Mycolicibacterium smegmatis 4-hydroxy-tetrahydrodipicolinate synthase (dapA)

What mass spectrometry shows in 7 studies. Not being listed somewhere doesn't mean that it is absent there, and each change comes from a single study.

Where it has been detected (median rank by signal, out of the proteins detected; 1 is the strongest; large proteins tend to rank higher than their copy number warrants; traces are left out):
* cultured cells	rank 460 of 3200 (6 studies, 310 to 940)

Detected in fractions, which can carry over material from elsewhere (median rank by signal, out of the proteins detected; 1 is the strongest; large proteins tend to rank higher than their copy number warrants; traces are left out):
* cultured cells, soluble fraction	rank 370 of 1600 (1 study)
* cultured cells, ribosomes	rank 910 of 3100 (1 study)